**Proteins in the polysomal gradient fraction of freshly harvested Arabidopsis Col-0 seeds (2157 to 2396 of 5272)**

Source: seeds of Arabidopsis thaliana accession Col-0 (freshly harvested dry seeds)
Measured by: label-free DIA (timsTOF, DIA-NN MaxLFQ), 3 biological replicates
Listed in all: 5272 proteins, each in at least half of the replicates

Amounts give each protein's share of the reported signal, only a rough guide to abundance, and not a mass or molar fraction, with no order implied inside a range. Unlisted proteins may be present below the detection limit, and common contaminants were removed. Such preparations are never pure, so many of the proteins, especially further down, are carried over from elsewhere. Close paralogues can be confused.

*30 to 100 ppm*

| gene | protein name | annotated in |
| --- | --- | --- |
| ABCC2 | ABC transporter C family member 2 | vacuole |
| ABCF3 | ABC transporter F family member 3 |  |
| ABCI7 | Protein ABCI7, chloroplastic | plastid and chloroplast |
| ACC2/ACC1 | Acetyl-CoA carboxylase 2 | cytoplasm and cytosol |
| ADF2 | Actin-depolymerizing factor 2 | cytoplasm and cytoskeleton |
| ALDH22A1 | Aldehyde dehydrogenase 22A1 | secreted |
| ALIS3 | ALA-interacting subunit 3 | Golgi and prevacuolar compartment membrane |
| APC1 | Anaphase-promoting complex subunit 1 | nucleus |
| ARAD1 | Probable arabinosyltransferase ARAD1 | Golgi |
| ARFC1 | ADP-ribosylation factor C1 |  |
| At1g01350 | Zinc finger CCCH domain-containing protein 1 |  |
| At1g10850 | Leucine-rich repeat protein kinase family protein |  |
| At1g11360 | AT1G11360 protein |  |
| At1g12064 | Transmembrane protein |  |
| At1g16210 | Coiled-coil protein |  |
| At1g20050 | Probable 3-beta-hydroxysteroid-Delta(8),Delta(7)-isomerase | endoplasmic reticulum |
| At1g21080 | DNAJ heat shock N-terminal domain-containing protein |  |
| At1g21400 | 2-oxoisovalerate dehydrogenase subunit alpha 1, mitochondrial | mitochondrion |
| At1g22930 | T-complex protein 11 |  |
| At1g29470 | Probable methyltransferase PMT24 | Golgi |
| At1g36280 | Adenylosuccinate lyase |  |
| At1g48090 | Calcium-dependent lipid-binding family protein |  |
| At1g48230 | Probable sugar phosphate/phosphate translocator At1g48230 | membrane |
| At1g54290 | Protein translation factor SUI1 homolog 2 |  |
| At1g61065 | 1,3-beta-glucan synthase component (DUF1218) |  |
| At1g62305 | At1g62305 |  |
| At1g62730 | At1g62730 |  |
| At1g67420 | Zn-dependent exopeptidases superfamily protein |  |
| At1g72165/T9N14_2 | MICOS complex subunit, putative (DUF543) |  |
| At2g24280 | Alpha/beta-Hydrolases superfamily protein |  |
| At2g29900 | Presenilin-like protein At2g29900 | endoplasmic reticulum and Golgi |
| At2g33255 | Haloacid dehalogenase-like hydrolase domain-containing protein At2g33255 |  |
| At2g33845 | Expressed protein |  |
| At2g39750 | Probable methyltransferase PMT11 | Golgi |
| At2g43180 | Phosphoenolpyruvate carboxylase family protein |  |
| At3g04600 | Tryptophan--tRNA ligase, cytoplasmic | cytoplasm and cytosol |
| At3g07010 | Probable pectate lyase 8 |  |
| At3g07570 | Cytochrome b561 and DOMON domain-containing protein At3g07570 | membrane |
| At3g08740 | Elongation factor P (EF-P) family protein |  |
| At3g08840 | D-alanine-D-alanine ligase family |  |
| At3g11320 | Probable sugar phosphate/phosphate translocator At3g11320 | membrane |
| At3g14920 | Peptide-N4-(N-acetyl-beta-glucosaminyl)asparagine amidase A protein |  |
| At3g19950 | E3 ubiquitin-protein ligase RING1-like |  |
| At3g22220 | HAT transposon superfamily |  |
| At3g22280 | Endoplasmic reticulum vesicle transporter protein |  |
| At3g45190 | SIT4 phosphatase-associated family protein |  |
| At3g51140 | DnaJ (DUF3353) |  |
| At3g55600 | At3g55600 |  |
| At3g57890 | TBCC domain-containing protein 1 |  |
| At3g58610 | Ketol-acid reductoisomerase, chloroplastic | plastid and chloroplast |
| At3g62530 | ARM repeat superfamily protein |  |
| At4g00750 | Probable methyltransferase PMT15 | Golgi |
| At4g04180 | P-loop containing nucleoside triphosphate hydrolases superfamily protein |  |
| At4g04200 | Signal peptidase complex subunit 2 |  |
| At4g09520 | Cofactor-independent phosphoglycerate mutase |  |
| At4g11270 | Transducin/WD40 repeat-like superfamily protein |  |
| At4g31810 | Small ribosomal subunit protein mS47 | mitochondrion |
| At4g32285 | Probable clathrin assembly protein At4g32285 | membrane and clathrin-coated pit |
| At4g32750 | At4g32750 |  |
| At4g33625 | At4g33625 |  |
| At4g38040 | Exostosin family protein |  |
| At5g03180 | RING/U-box superfamily protein |  |
| At5g03820 | GDSL esterase/lipase At5g03820 | secreted |
| At5g03900 | Uncharacterized protein At5g03900, chloroplastic | plastid and chloroplast |
| At5g06830 | CDK5RAP3 protein homolog |  |
| At5g11730 | At5g11730 |  |
| At5g15270 | RNA-binding KH domain-containing protein |  |
| At5g16450/At3g02770 | Putative 4-hydroxy-4-methyl-2-oxoglutarate aldolase 2 |  |
| At5g19580 | Glyoxal oxidase-related protein |  |
| At5g25820 | Exostosin family protein |  |
| At5g27430 | Signal peptidase complex subunit 3B | endoplasmic reticulum |
| At5g27490 | Protein YIP |  |
| At5g36230 | ARM repeat superfamily protein |  |
| At5g40670 | Cystinosin homolog | lysosome |
| AT5G42660.1 | AT5g42660/MJB21_3 |  |
| At5g56260 | Putative 4-hydroxy-4-methyl-2-oxoglutarate aldolase 3 |  |
| At5g56590 | Glucan endo-1,3-beta-glucosidase 13 | secreted and cell wall |
| At5g58330 | Malate dehydrogenase [NADP], chloroplastic | plastid and chloroplast |
| At5g64500 | Probable sphingolipid transporter spinster homolog 2 | late endosome membrane and lysosome |
| ATG8B | Autophagy-related protein 8b | cytoplasmic vesicle and autophagosome membrane |
| ATTIM21L-2 | At3g56430 |  |
| AXS2/AXS1 | UDP-D-apiose/UDP-D-xylose synthase 2 | cytoplasm |
| BAGP1 | BAG-associated GRAM protein 1 | membrane |
| BIG3 | Brefeldin A-inhibited guanine nucleotide-exchange protein 3 | cytoplasm and cytosol |
| BSL3/BSL2 | Serine/threonine-protein phosphatase BSL3 | nucleus |
| C50 | Chaperone protein dnaJ 50 | endoplasmic reticulum |
| CALS2 | Callose synthase 2 | cell membrane |
| CAND1 | Cullin-associated NEDD8-dissociated protein 1 |  |
| CAR7 | Protein C2-DOMAIN ABA-RELATED 7 | cell membrane and nucleus |
| CARK1 | Receptor-like cytoplasmic kinase 1 | cytoplasm and cytosol |
| CBSCBSPB2 | CBS domain-containing protein CBSCBSPB2 | membrane |
| CCR1 | Cinnamoyl-CoA reductase 1 |  |
| CHR12 | Probable ATP-dependent DNA helicase CHR12 | nucleus |
| CLPR2 | ATP-dependent Clp protease proteolytic subunit-related protein 2, chloroplastic | plastid and chloroplast |
| COAE | Dephospho-CoA kinase | peroxisome |
| COG8 | Conserved oligomeric Golgi complex subunit 8 | Golgi |
| CPI1 | Cycloeucalenol cycloisomerase | membrane |
| CPN10-2 | 10 kDa chaperonin 2, chloroplastic | plastid and chloroplast |
| CRL | Chromophore lyase CRL, chloroplastic | plastid and chloroplast |
| CSD1 | Superoxide dismutase [Cu-Zn] 1 | cytoplasm and cytosol |
| CSLE1 | Cellulose synthase-like protein E1 | Golgi |
| CSN3 | COP9 signalosome complex subunit 3 | cytoplasm and nucleus |
| CYP19-4/CYP20-1 | Peptidyl-prolyl cis-trans isomerase CYP19-4 | cytoplasm and membrane |
| CYP74A | Allene oxide synthase, chloroplastic | plastid and chloroplast |
| CYS4 | Cysteine proteinase inhibitor 4 | secreted |
| DCD | Bifunctional D-cysteine desulfhydrase/1-aminocyclopropane-1-carboxylate deaminase, mitochondrial | mitochondrion |
| DEGP2 | Protease Do-like 2, chloroplastic | plastid and chloroplast |
| DHAR2 | Glutathione S-transferase DHAR2 | cytoplasm and cytosol |
| DJ1D | Protein DJ-1 homolog D |  |
| DJA7 | Molecular chaperone Hsp40/DnaJ family protein |  |
| DL3551W | HAT transposon superfamily |  |
| DTX19 | Protein DETOXIFICATION 19 | membrane |
| DTX25 | Protein DETOXIFICATION 25 | membrane |
| EIF2B | Eukaryotic translation initiation factor 2 subunit beta | cytoplasm and cytosol |
| ELP1 | Elongator complex protein 1 | cytoplasm and nucleus |
| ERD14 | Dehydrin ERD14 |  |
| ERF1-1 | Eukaryotic peptide chain release factor subunit 1-1 | cytoplasm |
| ESM1 | GDSL esterase/lipase ESM1 | secreted |
| EXO70A1 | Exocyst complex component EXO70A1 | cytoplasm and cytosol |
| F16G20.170:F16G20.180 | PLAC8 family protein |  |
| F1C9.29 | F1C9.29 protein |  |
| F1P2.160 | Transcription regulator/ zinc ion binding protein |  |
| F24G24.80 | AT4g10280/F24G24_80 |  |
| FAO1 | Long-chain-alcohol oxidase FAO1 | membrane |
| FEY | Dehydrogenase/reductase SDR family member FEY |  |
| FIB1 | rRNA 2'-O-methyltransferase fibrillarin 1 | nucleus and nucleolus |
| FOLD4 | Bifunctional protein FolD 4, chloroplastic | plastid and chloroplast |
| G6PD6 | Glucose-6-phosphate 1-dehydrogenase 6, cytoplasmic | cytoplasm and cytosol |
| GAUT1 | Polygalacturonate 4-alpha-galacturonosyltransferase | Golgi |
| GB210 | Nuclear pore complex protein GP210 | nucleus and nuclear pore complex |
| GFA2 | Chaperone protein dnaJ GFA2, mitochondrial | mitochondrion |
| GLO2 | Glycolate oxidase 2 | peroxisome |
| GNL1 | ARF guanine-nucleotide exchange factor GNL1 | cytoplasm and cytosol |
| GPAT9 | Glycerol-3-phosphate acyltransferase 9 | endoplasmic reticulum |
| GPX3 | Probable glutathione peroxidase 3, mitochondrial | mitochondrion |
| GRXC4 | Glutaredoxin-C4 | cytoplasm |
| GSTF2/GSTF3 | Glutathione S-transferase F2 | cytoplasm and cytosol |
| GSTF9 | Glutathione S-transferase F9 | cytoplasm and cytosol |
| HEMC | Porphobilinogen deaminase, chloroplastic | plastid and chloroplast |
| HERK1 | Receptor-like protein kinase HERK 1 | cell membrane |
| HISN1B | ATP phosphoribosyltransferase 2, chloroplastic | plastid and chloroplast |
| HPR2 | Glyoxylate/hydroxypyruvate reductase A HPR2 | cytoplasm |
| HPR3 | Glyoxylate/hydroxypyruvate reductase HPR3 |  |
| HRD1A | ERAD-associated E3 ubiquitin-protein ligase HRD1A | endoplasmic reticulum |
| HRD3A | ERAD-associated E3 ubiquitin-protein ligase component HRD3A | endoplasmic reticulum |
| ICMEL2 | Probable isoprenylcysteine alpha-carbonyl methylesterase ICMEL2 | endoplasmic reticulum and Golgi |
| IMK2 | Probably inactive leucine-rich repeat receptor-like protein kinase IMK2 | cell membrane |
| IQD29 | Protein IQ-DOMAIN 29 | nucleus and cytoplasm |
| ISE4 | RuvB-like helicase |  |
| KEG | E3 ubiquitin-protein ligase KEG | Golgi and early endosome |
| LOG2 | Probable E3 ubiquitin-protein ligase LOG2 | cell membrane |
| LOX2 | Lipoxygenase 2, chloroplastic | plastid and chloroplast |
| LPAT1 | 1-acyl-sn-glycerol-3-phosphate acyltransferase LPAT1, chloroplastic | plastid and chloroplast |
| LPPG | Lipid phosphate phosphatase gamma | plastid and chloroplast |
| LUC7RL | Arginine-aspartate-rich RNA binding protein-like |  |
| MAF19.16 | At5g61220 |  |
| MAG5 | Protein transport protein SEC16A homolog | Golgi and endoplasmic reticulum |
| MAGO | Protein mago nashi homolog | nucleus and nucleolus |
| MBB18.19 | Translation initiation factor eIF2B subunit delta |  |
| MCA1 | Protein MID1-COMPLEMENTING ACTIVITY 1 | cell membrane |
| MDF20.5 | Isopentenyl-diphosphate delta-isomerase |  |
| MON1 | Vacuolar fusion protein MON1 homolog | endosome and prevacuolar compartment |
| MOS14 | Transportin MOS14 | nucleus |
| MPL12.1 | At5g46230 |  |
| MRO11.11 | At5g23850 |  |
| MRS2-11 | Magnesium transporter MRS2-11, chloroplastic | plastid and chloroplast |
| MUR1 | GDP-mannose 4,6 dehydratase 2 |  |
| MUR3 | Xyloglucan galactosyltransferase MUR3 | Golgi |
| NAD-ME2 | NAD-dependent malic enzyme 2, mitochondrial | mitochondrion |
| NDA2 | Internal alternative NAD(P)H-ubiquinone oxidoreductase A2, mitochondrial | mitochondrion and peroxisome |
| NUP133 | Nuclear pore complex protein NUP133 | nucleus and nuclear pore complex |
| NUP85 | Nuclear pore complex protein NUP85 | nucleus and nuclear pore complex |
| OEP21A | Outer envelope pore protein 21A, chloroplastic | plastid and etioplast membrane |
| OFUT29 | O-fucosyltransferase 29 | membrane |
| ORG4 | OBP3-responsive protein 4 (ORG4) |  |
| PAE11 | Pectin acetylesterase 11 | secreted and cell wall |
| PAP26 | Bifunctional purple acid phosphatase 26 | vacuole |
| PAT | Bifunctional aspartate aminotransferase and glutamate/aspartate-prephenate aminotransferase | plastid and chloroplast |
| PAWH1 | Tryptophan RNA-binding attenuator protein-like protein |  |
| PCAP1 | Plasma membrane-associated cation-binding protein 1 | cell membrane and cytoplasm |
| PDCB4 | PLASMODESMATA CALLOSE-BINDING PROTEIN 4 | cell membrane and cell junction |
| PDIL2-3 | Protein disulfide-isomerase 2-3 | endoplasmic reticulum |
| PER3 | Peroxidase 3 | secreted |
| petC | Cytochrome b6-f complex iron-sulfur subunit, chloroplastic | plastid and chloroplast |
| PK | Pyridoxal kinase |  |
| PMD1 | Peroxisomal and mitochondrial division factor 1 | peroxisome and mitochondrion |
| PMDH2 | Malate dehydrogenase 2, peroxisomal | peroxisome |
| PME31 | Pectinesterase 31 |  |
| PME64 | Probable pectinesterase/pectinesterase inhibitor 64 | membrane |
| PMP22 | Peroxisomal membrane protein PMP22 | peroxisome |
| POT7 | Potassium transporter 7 | cell membrane |
| PPD6 | PsbP domain-containing protein 6, chloroplastic | plastid and chloroplast |
| PPME1 | Pectinesterase PPME1 | endoplasmic reticulum and Golgi |
| PRP19A | Pre-mRNA-processing factor 19 homolog 1 | nucleus |
| PRS2 | Ribose-phosphate pyrophosphokinase 2, chloroplastic | plastid and chloroplast |
| PV42A | SNF1-related protein kinase regulatory subunit gamma-like PV42a |  |
| PXG5 | Probable peroxygenase 5 | lipid droplet and microsome membrane |
| RABA4A | Ras-related protein RABA4a | cell membrane |
| RAD52-1 | DNA repair RAD52-like protein 1, mitochondrial | mitochondrion and nucleus |
| RANGAP2 | RAN GTPase-activating protein 2 | cytoplasm and nucleus |
| RBGD2 | Putative RNA-binding protein |  |
| RFC2 | Replication factor C subunit 2 | nucleus |
| RFS4 | Probable galactinol--sucrose galactosyltransferase 4 |  |
| RGGB/RGGC | RGG repeats nuclear RNA binding protein B | nucleus and cytoplasm |
| RHM1 | Trifunctional UDP-glucose 4,6-dehydratase/UDP-4-keto-6-deoxy-D-glucose 3,5-epimerase/UDP-4-keto-L-rhamnose-reductase RHM1 | cytoplasm and cytosol |
| RNU1 | U1 small nuclear ribonucleoprotein 70 kDa | nucleus and nucleoplasm |
| RPL1 | Large ribosomal subunit protein uL1c | plastid and chloroplast |
| RPL21 | Large ribosomal subunit protein bL21c | plastid and chloroplast |
| RPL26B | Large ribosomal subunit protein uL24y |  |
| RPS16-1 | Small ribosomal subunit protein bS16cy | plastid and chloroplast |
| RPS7B | Small ribosomal subunit protein eS7y |  |
| SAP1 | Eukaryotic aspartyl protease family protein |  |
| SBT5.4 | Subtilisin-like protease SBT5.4 | endoplasmic reticulum and cell membrane |
| SCD1 | DENN domain and WD repeat-containing protein SCD1 | cell membrane and cytoplasmic vesicle |
| SCPL26 | Serine carboxypeptidase-like 26 | secreted |
| SEC10b | Exocyst complex component SEC10b | cytoplasm and cytosol |
| SFP2 | Sugar transporter ERD6-like 18 | membrane |
| SKP1B | SKP1-like protein 1B | nucleus |
| SPDSYN2 | Spermidine synthase 2 |  |
| SYP61 | Syntaxin-61 | Golgi and prevacuolar compartment membrane |
| T2E22.4 | AT3g12650/T2E22_103 |  |
| T5P19_110 | GroES-like zinc-binding alcohol dehydrogenase family protein |  |
| TGG1 | Myrosinase 1 | vacuole |
| THF1 | Protein THYLAKOID FORMATION 1, chloroplastic | plastid and chloroplast |
| THO2 | THO complex subunit 2 | nucleus |
| TIC22 | Protein TIC 22, chloroplastic | plastid and chloroplast |
| TIM22-2 | Chloroplastic import inner membrane translocase subunit TIM22-2 | plastid and chloroplast |
| TOL1 | TOM1-like protein 1 | membrane |
| TPR2 | Topless-related protein 2 | nucleus |
| UBC36 | Ubiquitin-conjugating enzyme E2 36 |  |
| UGT71B2 | UDP-glycosyltransferase 71B2 |  |
| UGT78D1 | Flavonol-3-O-rhamnosyltransferase |  |
| UGT87A2 | UDP-glycosyltransferase 87A2 |  |
| UKL1 | Uridine/cytidine kinase UKL1, chloroplastic | plastid and chloroplast |
| UPF1 | Regulator of nonsense transcripts 1 homolog | cytoplasm and p-body |
| UPL3 | E3 ubiquitin-protein ligase UPL3 |  |
| URH2 | Probable uridine nucleosidase 2 | cytoplasm and cytosol |
| VAMP714 | Vesicle-associated membrane protein 714 | Golgi |
| VLN2 | Villin-2 | cytoplasm and cytoskeleton |
| VPS35A | Vacuolar protein sorting-associated protein 35A | cytoplasm and endosome membrane |